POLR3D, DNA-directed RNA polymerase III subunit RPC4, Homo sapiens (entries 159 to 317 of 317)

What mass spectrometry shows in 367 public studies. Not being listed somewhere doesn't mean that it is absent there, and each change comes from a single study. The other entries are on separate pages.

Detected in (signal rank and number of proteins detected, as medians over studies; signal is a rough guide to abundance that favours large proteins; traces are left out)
• HFFF-TERT fibroblasts (Homo sapiens with Human betaherpesvirus 5) [#4600 of 7800 (1 study)]
• A-498 cells [#4500 of 7400 (1 study)]
• H460 cells [#4200 of 6500 (1 study)]
• SK-N-BE(2) cells [#4300 of 6600 (2 studies, 3700 to 4800)]
• SET-2 cells [#4100 of 5900 (1 study)]
• articular chondrocytes [#4500 of 7200 (1 study)]
• PC-3 cells [#4800 of 8300 (2 studies, 4700 to 5000)]
• HCCLM3 cells [#4100 of 5800 (1 study)]
• THP-1 macrophages (Homo sapiens with Vaccinia virus) [#4500 of 7200 (1 study)]
• iPSC-derived midbrain progenitor cells [#4300 of 6700 (1 study)]
• glioblastoma cells [#4500 of 7200 (1 study)]
• SK-MEL-2 cells [#4300 of 6600 (1 study)]
• skin tumor [#4300 of 6500 (1 study)]
• KG-1a cells [#4200 of 6000 (1 study)]
• 293T cells [#4700 of 7600 (1 study)]
• SW620 cells [#4400 of 6800 (3 studies, 3400 to 4500)]
• KM12C cells [#4400 of 6800 (1 study)]
• MFM223 and MDA-MB-231 cells [#4500 of 6900 (1 study)]
• HaCaT cells [#5000 of 8400 (3 studies, 3400 to 5300)]
• JHOC-5 cells [#4500 of 6900 (2 studies, 3300 to 5700)]
• 293T cells (Homo sapiens with Severe acute respiratory syndrome coronavirus 2) [#4700 of 7600 (1 study)]
• fibroblasts (Homo sapiens with human cytomegalovirus) [#4400 of 6600 (1 study)]
• NCI-H1975 cells [#4900 of 7900 (1 study)]
• MDA-MB-468 cells [#5700 of 11000 (1 study)]
• T-ALL cells [#4800 of 7500 (1 study)]
• HMC3 cells [#5000 of 8100 (2 studies, 4400 to 5600)]
• fibroblasts (Homo sapiens with Human betaherpesvirus 5) [#4600 of 6900 (1 study)]
• induced neurons [#5200 of 8700 (2 studies, 4500 to 6000)]
• LS1034 cells [#5000 of 7900 (1 study)]
• medulloblastoma [#4900 of 7700 (2 studies, 4500 to 5300)]
• lentoid bodies [#5300 of 8700 (1 study)]
• LPS141 cells [#4600 of 6600 (1 study)]
• EBC-1 cells [#4800 of 7100 (1 study)]
• foreskin fibroblasts [#4900 of 7200 (1 study)]
• liver sinusoidal endothelial cells [#4800 of 6800 (1 study)]
• WM239A cells [#4900 of 7200 (1 study)]
• COR-L24 cells [#5300 of 8500 (1 study)]
• GAMG cells [#5000 of 7400 (1 study)]
• HUVEC [#5400 of 8500 (3 studies, 4500 to 5800)]
• PANC-1 cells [#5200 of 7800 (3 studies, 4000 to 5700)]
• OV81.2 cells [#5000 of 7200 (1 study)]
• Huh7 cells (Homo sapiens with Severe acute respiratory syndrome coronavirus 2) [#5100 of 7600 (1 study)]
• BT-20 cells [#5300 of 8100 (1 study)]
• NCI-H660 cells [#5700 of 9500 (1 study)]
• MCF7 and T47D cells [#5100 of 7400 (1 study)]
• SU.86.86 cells [#5300 of 7900 (1 study)]
• medulloblastoma tumor [#5400 of 8300 (1 study)]
• EA.hy926 cells [#5300 of 7900 (2 studies, 4500 to 6100)]
• Calu-3 cells (Homo sapiens with Severe acute respiratory syndrome coronavirus 2) [#5200 of 7400 (1 study)]
• KYSE-270 cells [#5600 of 8300 (1 study)]
• PSN1 cells [#5900 of 8900 (1 study)]
• kidney tubular epithelial cells [#6000 of 9200 (1 study)]
• ovarian tumor [#6000 of 8900 (1 study)]
• aortic endothelial cells [#5900 of 8600 (1 study)]
• lung [#6300 of 9800 (2 studies, 5400 to 7200)]
• MIA PaCa-2 cells [#5900 of 8600 (1 study)]
• Merkel cell carcinoma xenograft tumor (Homo sapiens with Mus musculus) [#6800 of 11000 (1 study)]

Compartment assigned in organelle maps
• high-density nucleosol, including ribosome [HCC827 cells, MCF7 cells, NCI-H322 cells, U251 cells]
• nucleus [U2OS cells, NCI-H1975 cells, NCI-H2009 cells, NCI-H727 cells]
• cytosol (UniProt gives nucleus) [HEK293 cells, SGBS adipocytes, SGBS preadipocytes]

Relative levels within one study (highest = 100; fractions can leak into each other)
• haematopoietic and lymphoid cancer cell lines 100, autonomic ganglia cancer cell lines 88, prostate cancer cell lines 82, biliary tract cancer cell lines 68, down to central nervous system cancer cell lines 34
• induced pluripotent stem cells 100, embryoid bodies 70, foreskin fibroblasts 38
• induced pluripotent stem cells 100, HT-29 cells 78, RKO cells 56
• embryonic stem cells 100, embryoid bodies 87, foreskin fibroblasts 55
• HEK293T cells 100, HCT116 cells 66, U2OS cells 49, RPE1 cells 43
• HepG2 cells 100, PH5CH hepatocytes 67, Huh7 cells 61, HLE cells 59, down to SNU-387 cells 22
• K562 cells 100, SK-MEL-147 cells 56, SK-MEL-2 cells 54, NCI-H2030 cells 52, down to BLM cells 30
• HEK293 cells 100, K562 cells 90, MCF7 cells 73, A549 cells 50, down to GAMG cells 12
• HepG2 cells 100, PH5CM-LTb1 cells 72, PH5CH cells 67, Huh7 cells 61, down to SNU-387 cells 22
• MOLM-16 cells 100, K562 cells 82, NOMO-1 cells 35

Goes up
• EBV infection (2 days) vs uninfected, in primary B cells isolated from human peripheral blood and cultured: 1.6-fold (n=3)
• EBV infection (4 days) vs uninfected, in primary B cells isolated from human peripheral blood and cultured: 1.4-fold (n=3)
• heat shock vs control, in crude chromatin fraction of human HEK293 cells: 2.6-fold (n=3)
• heat shock followed by recovery vs control, in crude chromatin fraction of human HEK293 cells: 2.4-fold (n=3)
• MG132 (from 2 h after infection) vs no MG132, in vaccinia virus infection at 12 h, in human HFFF-TERT fibroblasts: 1.6-fold (n=3)
• 8 uM Bortezomib (4 h) vs untreated, proliferative cells, in human IMR90 lung fibroblasts: 1.5-fold (n=4)
• 8 uM Bortezomib (4 h) vs untreated, senescent cells, in human IMR90 lung fibroblasts: 1.7-fold (n=4)
• iPSC 201B7 vs parental dermal fibroblasts, in human induced pluripotent stem cells 201B7 vs human dermal fibroblasts HDF1388 in culture: 6.3-fold (n=3)
• chronic BRAF-inhibitor resistant vs parental, both DMSO-treated, in human K029A melanoma cells: 1.4-fold (n=3)
• day 120 vs day 40 in hSYN1::dTomato+ neurons, in hSYN1::dTomato-positive cells FACS-sorted from telencephalic organoids grown from human H9 dual reporter stem cells: 1.4-fold (n=3)
• chronic vs acute stimulation at day 6, in in vitro stimulated primary human T cells: 2.7-fold (n=3)
• CPSF6 knockdown vs non-silencing control, both at 37 °C, in human U-2 OS osteosarcoma cells: quantified only in CPSF6 KD 37 °C (n=4)
• etoposide-resistant WERI-ETOR vs parental WERI-RB1, in human WERI-RB1 retinoblastoma cells: 1.7-fold (n=5)

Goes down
• CR-1-31-B (10 nM, 36 h) vs DMSO, in human A375 melanoma cells: 1.5-fold (n=4)
• differentiated cells vs stem cells, in differentiated epithelial cells of human colon organoids grown in vitro vs stem cells of human colon organoids grown in vitro: 1.5-fold (n=3)
• embryoid bodies vs iPSCs, in embryoid bodies differentiated from human hi12 iPSCs vs human hi12 induced pluripotent stem cells: 1.4-fold (n=3)
• embryoid body differentiation vs undifferentiated stem cells, in embryoid bodies differentiated from human HS980 embryonic stem cells vs human HS980 embryonic stem cells: 1.4-fold (n=3)
• orthochromatic stage vs polychromatophilic stage, in FACS-sorted erythroid cells from in vitro differentiation of human CD34+ hematopoietic stem and progenitor cells: 2.8-fold (n=4)
• 5 µM FRB44 vs untreated, in patient-derived GNS166 glioma stem cells cultured as adherent neural stem cell cultures: 2.4-fold (n=4)
• 5 µM FRB56 vs untreated, in patient-derived GNS166 glioma stem cells cultured as adherent neural stem cell cultures: 2.1-fold (n=4)
• YRDC knockdown vs control knockdown, both in high threonine medium, in human GSC456 glioblastoma stem cells: 1.5-fold (n=4)
• COX6B1 knockout vs wild type, in human HEK293 cells: 2-fold (n=3)
• ATP5F1B knockout vs wild type, in human HEK293 cells: 1.6-fold (n=3)
• chronic heat stress 39 °C for 4 days vs 37 °C, wild type, in human HEK293T cells: 1.6-fold (n=3)
• chronic heat stress 39 °C for 4 days vs 37 °C, Hsp90α knockout, in human HEK293T cells: 1.6-fold (n=3)
• cysteine-free medium vs complete medium (24 h), in human HEK293T cells: 1.8-fold (n=4)
• MG132 vs DMSO in cysteine-free medium, in human HEK293T cells: 1.5-fold (n=4)
• venetoclax-azacitidine resistant subline vs parental, in human HL-60 acute myeloid leukemia cells: 1.7-fold (n=4)
• PSTK knockout vs wild type, both treated with BSO, in human HT-1080 cells: 1.8-fold (n=5)
• replicative senescent vs proliferative, in total lysate of human IMR90 lung fibroblasts: 1.6-fold (n=4)
• induced hepatocytes vs iPSCs, both control, in induced hepatocytes differentiated from human iPSCs in culture vs human induced pluripotent stem cells: 4.1-fold (n=5)
• Ngn2-induced neurons (18 days) vs hiPSCs, in human hiPSC-derived Ngn2-induced neurons vs human hiPSCs: 4.2-fold (n=2)
• day 2 vs day 0 of neuronal differentiation, in H9 human embryonic stem cells differentiating into induced neurons by NGN2 induction: 1.4-fold (n=2)
• day 4 vs day 0 of neuronal differentiation, in H9 human embryonic stem cells differentiating into induced neurons by NGN2 induction: 1.5-fold (n=2)
• day 6 vs day 0 of neuronal differentiation, in H9 human embryonic stem cells differentiating into induced neurons by NGN2 induction: 1.6-fold (n=2)
• day 8 vs day 0 of neuronal differentiation, in H9 human embryonic stem cells differentiating into induced neurons by NGN2 induction: 1.4-fold (n=2); this study has 3 more such comparisons
• day 7 of neuronal induction vs undifferentiated iPSCs, in human iPSC-derived cells carrying doxycycline-inducible NGN2, cultured feeder-free: 1.8-fold (n=3)
• day 14 of neuronal induction vs undifferentiated iPSCs, in human iPSC-derived cells carrying doxycycline-inducible NGN2, cultured feeder-free: 1.8-fold (n=3)
• day 17 of differentiation vs day 0, in human induced pluripotent stem cells differentiated into keratinocytes in culture: 2.1-fold (n=5)
• day 7 of neuronal differentiation vs undifferentiated iPSCs, in human KOLF2.1J iPSCs differentiated into neurons in culture: 3.8-fold (n=5)
• day 10 of neuronal differentiation vs undifferentiated iPSCs, in human KOLF2.1J iPSCs differentiated into neurons in culture: 3.7-fold (n=5)
• day 14 of neuronal differentiation vs undifferentiated iPSCs, in human KOLF2.1J iPSCs differentiated into neurons in culture: 4.3-fold (n=5)
• day 21 of neuronal differentiation vs undifferentiated iPSCs, in human KOLF2.1J iPSCs differentiated into neurons in culture: 5.2-fold (n=5)
• day 28 of neuronal differentiation vs undifferentiated iPSCs, in human KOLF2.1J iPSCs differentiated into neurons in culture: 4-fold (n=5)
• day 5 vs day 0 of doxycycline-induced NGN3 differentiation, in human NGN3-inducible iPSC-derived neurons (NGN3m line) differentiated in culture: 1.7-fold (n=3)
• day 5 vs day 3 of doxycycline-induced NGN3 differentiation, in human NGN3-inducible iPSC-derived neurons (NGN3m line) differentiated in culture: 1.5-fold (n=3)
• day 13 of differentiation vs day 0 iPSCs, in human Ff-I01 iPSCs differentiated into hepatocyte-like cells in 2D culture: 1.5-fold (n=3)
• day 17 of differentiation vs day 0 iPSCs, in human Ff-I01 iPSCs differentiated into hepatocyte-like cells in 2D culture: 3.1-fold (n=2)
• day 21 of differentiation vs day 0 iPSCs, in human Ff-I01 iPSCs differentiated into hepatocyte-like cells in 2D culture: 2.8-fold (n=3)
• palbociclib (7 days) vs DMSO, in serum-containing medium, in human MDA-MB-231 breast cancer cells: 1.5-fold (n=2)
• RMC-7977 (24 h) vs DMSO, in human PANC-1 pancreatic cancer cells: 1.6-fold (n=3)
• RMC-7977 (168 h) vs DMSO, in human PANC-1 pancreatic cancer cells: 2.6-fold (n=3)
• day 3 vs day 0 of neuronal induction, 2D culture, in human ReNcell neural stem cells differentiated into neurons: 1.7-fold (n=2)
• day 8 vs day 0 of neuronal induction, 2D culture, in human ReNcell neural stem cells differentiated into neurons: 2.2-fold (n=2)
• day 18 vs day 0 of neuronal induction, 2D culture, in human ReNcell neural stem cells differentiated into neurons: 1.8-fold (n=2)
• day 3 vs day 0 of neuronal induction, 3D culture, in human ReNcell neural stem cells differentiated into neurons: 1.6-fold (n=2); this study has 2 more such comparisons
• miR-143 mimic vs scrambled control miRNA, in primary human retinal endothelial cells: 1.6-fold (n=4)
• CTCF degradation by IAA (48 h) vs untreated, in human SEM B-cell acute lymphoblastic leukemia cells carrying an auxin-inducible degron on CTCF: 1.4-fold (n=3)

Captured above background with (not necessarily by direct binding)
• RAF1 catalytic domain-TurboID vs GFP-TurboID, both amino acid starved for 30 min, in streptavidin pull-downs of biotinylated proteins from human cells with doxycycline-inducible TurboID fusions: 2-fold (n=3)
• UXT BioID vs EGFP BioID, with FBS, in streptavidin pull-downs of BioID-labelled proteins from human Flp-In T-REx 293 cells: 4.5-fold (n=3)
• UXT BioID vs EGFP BioID, starvation, in streptavidin pull-downs of BioID-labelled proteins from human Flp-In T-REx 293 cells: 3.1-fold (n=3)
• anti-IGF2BP3 pull-down vs control IgG, DMSO vehicle, in anti-IGF2BP3 or control IgG immunoprecipitates from human HCT116 cells: 53-fold (n=3)
• anti-IGF2BP3 pull-down vs control IgG, tunicamycin, in anti-IGF2BP3 or control IgG immunoprecipitates from human HCT116 cells: 50-fold (n=3)
• anti-IGF2BP3 pull-down with RNase wash vs control IgG, DMSO vehicle, in anti-IGF2BP3 or control IgG immunoprecipitates from human HCT116 cells: 41-fold (n=3)
• SH-SZT2 pull-down (starved) vs SH-GFP pull-down, in anti-Strep pull-downs from human HEK293 Flp-In T-REx cells inducibly expressing SH-tagged bait: quantified only in SZT2 starved (n=6)
• FLAG-POLR3B wild type pull-down vs empty FLAG vector, both with riluzole, in anti-FLAG pull-downs from human HEK293 cells transfected with FLAG-tagged constructs: quantified only in WT riluzole (n=3)
• FLAG-POLR3B R103H pull-down vs empty FLAG vector, both with riluzole, in anti-FLAG pull-downs from human HEK293 cells transfected with FLAG-tagged constructs: quantified only in R103H riluzole (n=3)
• PSMA4-BirA* pull-down vs BirA* alone, in streptavidin pull-downs from human HEK293T (Flp-In T-REx 293) cells with tetracycline-induced expression of the biotin ligase BirA*, grown with biotin: 3.2-fold (n=4)
• PSMC2-BirA* pull-down vs BirA* alone, in streptavidin pull-downs from human HEK293T (Flp-In T-REx 293) cells with tetracycline-induced expression of the biotin ligase BirA*, grown with biotin: 3.9-fold (n=4)
• nucleosome pull-down vs empty beads, in streptavidin-bead pull-downs from human HEK293T cell lysate: 78-fold (n=3)
• chromatosome (unmodified H1.2) pull-down vs empty beads, in streptavidin-bead pull-downs from human HEK293T cell lysate: 56-fold (n=3)
• double-stranded DNA oligomer 033 pull-down vs beads only, in lysates of interferon-treated, differentiated HBV-replicating HepG2H1.3 cells, pulled down with streptavidin beads: 54-fold (n=4)
• anti-BCOR pull-down vs rabbit IgG, DMSO-treated cells, in RIME pull-downs from human OCI-Ly7 lymphoma cells: quantified only in BCOR DMSO (n=4)
• double-stranded ISD vs single-stranded ISD DNA, in nucleic acid affinity pull-downs from lysates of human THP-1 cells: 12-fold (n=3)
• anti-SUMO2/3 IP vs control IgG IP, in wild-type cells, in immunoprecipitates from human U2OS cells: quantified only in WT SUMO2/3 IP (n=3)
• anti-SUMO2/3 IP vs control IgG IP, in SENP3 knockout cells, in immunoprecipitates from human U2OS cells: quantified only in KO SUMO2/3 IP (n=3)
• TurboID-Δ133p53β pull-down vs TurboID alone, in streptavidin pull-downs from human U2OS Flp-In T-REx cells expressing TurboID fusions, induced with tetracycline for 24 h: quantified only in Δ133p53β (n=3)

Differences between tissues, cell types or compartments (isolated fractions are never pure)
• fibroblasts vs iPSCs, in Homo sapiens: 2.6-fold lower (n=3)
• foreskin fibroblasts vs H9 embryonic stem cells, in Homo sapiens: 1.8-fold lower (n=3)
• foreskin fibroblasts vs HS980 embryonic stem cells, in Homo sapiens: 1.7-fold lower (n=3)
• nuclear vs cytoplasmic fraction, mock-infected, in Homo sapiens foreskin fibroblasts: 9.5-fold higher (n=3)
• nuclear fraction vs cytoplasmic fraction, in Homo sapiens HEK293F cells: 2.1-fold higher (n=4)
• hiPS cells vs HEK293 cells, both carrying inducible KRAB-dCas9, in Homo sapiens: 3.2-fold lower (n=3)
• neurites vs somata, wild-type ZNF804A, in Homo sapiens iPSC-derived cortical neurons: 15-fold higher (n=5)
• RKO cells vs iPSCs, in Homo sapiens: 1.8-fold lower (n=3)

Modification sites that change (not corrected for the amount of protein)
• T12 phosphorylation (P05423): 10% serum (10 min) vs untreated, in human ML-1 cells: 4.7-fold higher (n=4)
• T21 phosphorylation (P05423): 10% serum (10 min) vs untreated, in human DLD-1 cells: 2.2-fold higher (n=4)
• T36 phosphorylation (P05423): 30 min anti-IgM stimulation vs unstimulated, both with DMSO solvent, in human BL-2 Burkitt lymphoma cells: 1.8-fold lower (n=2)
• T59 phosphorylation (P05423): 10% serum (10 min) vs untreated, in human BT-474 cells: 2.2-fold higher (n=4)